# DNTT (DNA nucleotidylexotransferase) in Homo sapiens

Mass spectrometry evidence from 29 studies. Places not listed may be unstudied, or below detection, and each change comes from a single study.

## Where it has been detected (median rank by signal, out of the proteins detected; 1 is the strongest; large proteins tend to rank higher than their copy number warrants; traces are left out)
  NALM-6 cells: rank 290 of 8100 (1 study)
  MOLT-4 cells: rank 750 of 5600 (2 studies, 550 to 940)
  T-ALL cells: rank 910 of 7500 (1 study)
  CD34+ bone marrow cells: rank 1000 of 4100 (1 study)
  Jurkat cells: rank 2500 of 6500 (10 studies, middle half 2100 to 3000)
  Merkel cell carcinoma xenograft tumor (Homo sapiens with Mus musculus): rank 3200 of 11000 (1 study)
  PEER cells: rank 1900 of 3400 (1 study)
  HPB-ALL cells: rank 2200 of 3200 (1 study)
  CD34+ hematopoietic stem/progenitor cells: rank 3800 of 7000 (1 study)
  A549 cells (Homo sapiens with Simian adenovirus Y25 with Severe acute respiratory syndrome coronavirus 2): rank 4200 of 6400 (1 study)
  mobilized peripheral blood CD34+ cells: rank 5600 of 8300 (1 study)

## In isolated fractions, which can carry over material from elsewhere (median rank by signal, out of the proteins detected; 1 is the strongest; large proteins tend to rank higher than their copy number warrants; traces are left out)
  REH cells, nucleus: rank 340 of 1400 (1 study)
  BLaER1 cells, chromatin: rank 700 of 4800 (1 study)
  TOM-1 cells, cell surface: rank 640 of 2300 (1 study)

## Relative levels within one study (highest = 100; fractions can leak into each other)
  TOM-1 cells cell surface 100, REH cells cell surface 91, RS4;11 cells cell surface 67, SUP-B15 cells cell surface 43, down to BV-173 cells cell surface 17
  RCH-ACV cells 100, SUP-B15 cells 83, HAL-01 cells 80, MHH-CALL-3 cells 79, down to MOLT-16 cells 8

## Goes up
  human ASC/TERT1 adipose-derived mesenchymal stem cells carrying an empty vector; osteogenic induction for 14 days vs growth medium (day 0), mock control cells: quantified only in mock day 14 (n=3)
  human OCI-Ly8 diffuse large B cell lymphoma cells; DOT1L inhibitor plus EZH2 inhibitor vs DMSO: quantified only in Combination (n=4)

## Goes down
  chromatin fraction of human BLaER1 cells; 24 h after induction vs uninduced, both DMSO vehicle: 6× (n=3)
  human iPSC-derived cardiomyocytes; day 60 vs day 5 of maturation, wild type: quantified only in WT day 5 (n=3)
  human iPSC-derived cardiomyocytes; day 60 vs day 5 of maturation, cTnC D65A mutant: quantified only in D65A day 5 (n=3)
  human Jurkat T cells; C646 (20 µM) vs DMSO: 10× (n=3)
  human SU-DHL-6 diffuse large B cell lymphoma cells; DOT1L inhibitor plus EZH2 inhibitor vs DMSO: 1.5× (n=4)

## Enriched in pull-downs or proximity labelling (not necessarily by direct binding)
  RNA-binding protein pull-downs from human Jurkat T cells co-incubated with EVs from RBE cells; EV RNA-tagged pull-down vs control, 1 h co-incubation: 8.8× (n=3)
  RNA-binding protein pull-downs from human Jurkat T cells co-incubated with EVs from RBE cells; EV RNA-tagged pull-down vs control, 3 h co-incubation: quantified only in EV RNA 3 h (n=3)
  ChIP pull-downs of crosslinked chromatin from human Jurkat cells; MYB ChIP vs IgG ChIP, both DMSO-treated: 3.4× (n=4)
  ChIP pull-downs of crosslinked chromatin from human Jurkat cells; MYB ChIP vs IgG ChIP, both dTAG-treated: quantified only in dTAG MYB (n=4)

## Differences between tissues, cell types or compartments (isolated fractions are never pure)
  Homo sapiens cell surface; RS4;11 B-ALL cells vs EBV B lymphoblastoid cells: quantified only in RS4;11 (n=3)

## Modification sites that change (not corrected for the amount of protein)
  S10 phosphorylation (P04053): human BL-2 Burkitt lymphoma cells; 30 min anti-IgM stimulation vs unstimulated, both with DMSO solvent: 1.3× lower (n=2)